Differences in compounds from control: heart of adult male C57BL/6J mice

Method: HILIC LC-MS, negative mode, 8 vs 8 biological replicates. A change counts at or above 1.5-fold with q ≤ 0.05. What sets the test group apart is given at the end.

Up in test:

| name | fold change | q |
| --- | --- | --- |
| Phosphocreatine | 7.6× | 9e-10 |
| myo-Inositol | 5.4× | 3e-07 |
| ATP | 4.7× | 6e-07 |
| Hexose phosphate | 4.6× | 1e-05 |
| Oleic acid | 4× | 0.0001 |
| Acetoacetic acid | 3.9× | 6e-07 |
| Citric acid | 3.2× | 3e-07 |
| 2-Oxoglutaric acid | 2.3× | 0.001 |
| Malic acid | 1.8× | 1e-06 |
| Palmitic acid | 1.5× | 0.0004 |

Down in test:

| name | fold change | q |
| --- | --- | --- |
| Xanthine | 20× | 1e-11 |
| Adenine | 19× | 4e-09 |
| Xanthosine | 14× | 5e-05 |
| Uridine | 11× | 3e-14 |
| Succinic acid | 8.4× | 3e-13 |
| Glycerol 3-phosphate | 7.5× | 6e-09 |
| Uracil | 6.7× | 3e-12 |
| Lactic acid | 5.7× | 2e-09 |
| AMP | 5× | 7e-07 |
| Ribulose 5-phosphate or Ribose 5-phosphate | 3.5× | 1e-06 |
| Guanine | 2.1× | 7e-06 |
| Alanine | 1.6× | 1e-05 |

What differed: continuous isoflurane anesthesia vs cervical dislocation. Hearts were taken from fasted adult male C57BL/6J mice either while the animals were kept under continuous isoflurane anesthesia or after death by cervical dislocation. All tissues were removed and frozen in liquid nitrogen within about three minutes. Polar metabolites and some lipids were measured by HILIC LC-MS in negative mode. Once blood flow stops, the heart rapidly uses up its high-energy phosphates, so the collection method can alter energy and purine metabolites.

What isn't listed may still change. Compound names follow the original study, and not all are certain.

Phosphocreatine and ATP are higher in hearts collected under anesthesia, while AMP, adenine, xanthine, xanthosine, lactate and succinate are lower. This matches what is expected when tissue removed after death has spent longer without oxygen: adenine nucleotides break down to purine products and anaerobic end products build up. Pentobarbital-anesthetized hearts show a similar pattern, whereas hearts from mice killed with CO2 or an isoflurane overdose resemble those from cervical dislocation.